Title: emp-7 (Enolase), Neurospora crassa [Q7RV85]

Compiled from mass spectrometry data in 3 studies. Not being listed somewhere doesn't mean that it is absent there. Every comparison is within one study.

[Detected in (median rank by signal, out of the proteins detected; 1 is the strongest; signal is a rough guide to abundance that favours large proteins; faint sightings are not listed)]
  conidia | no. 2 of 3600 (1 study)
  mycelium | no. 4 of 3600 (1 study)
  cultured cells | no. 5 of 3200 (2 studies, 3 to 7)